## Ran-binding protein 6 (Ranbp6), Rattus norvegicus

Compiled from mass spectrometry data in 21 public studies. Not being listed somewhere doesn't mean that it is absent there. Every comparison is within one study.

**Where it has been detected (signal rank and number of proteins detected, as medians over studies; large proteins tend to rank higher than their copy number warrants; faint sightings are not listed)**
* INS-1E cells: #680 of 10000 (1 study)
* cortical neurons: #980 of 4700 (1 study)
* PC12 cells: #920 of 3600 (1 study)
* neurointermediate lobe of pituitary: #1700 of 7400 (2 studies, 1100 to 2200)
* spinal cord: #2600 of 6700 (2 studies, 2300 to 3000)
* spermatids: #2200 of 4200 (1 study)
* spermatocytes: #2300 of 4300 (1 study)
* hippocampus: #3000 of 6800 (4 studies, 1400 to 4700)
* cultured neuronal cells: #3000 of 6300 (1 study)
* frontal cortex: #3400 of 5800 (2 studies, 3400 to 3500)
* medial amygdala: #3100 of 4500 (1 study)
* brain: #3600 of 6100 (2 studies, 2500 to 4700)
* cerebellum molecular layer: #3500 of 5100 (1 study)
* heart: #4200 of 6700 (1 study)
* primitive heart tube: #5000 of 7100 (1 study)

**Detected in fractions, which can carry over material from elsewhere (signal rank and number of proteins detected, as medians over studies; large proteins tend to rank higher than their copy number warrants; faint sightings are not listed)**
* INS-1E cells, membranes: #370 of 9300 (1 study)
* INS-1E cells, nucleus: #530 of 9300 (1 study)
* INS-1E cells, cytoplasm: #1600 of 6800 (1 study)

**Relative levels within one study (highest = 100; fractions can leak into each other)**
* fractions of INS-1E cells: nucleus 100, membranes 91, whole 43, cytoplasm 15

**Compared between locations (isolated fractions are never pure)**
* Rattus norvegicus INS-1E cells; cytoplasm vs total lysate: 3.5-fold lower (n=3)
* Rattus norvegicus INS-1E cells; membrane fraction vs total lysate: 1.6-fold higher (n=3)
* Rattus norvegicus INS-1E cells; nucleus vs total lysate: 2.2-fold higher (n=3)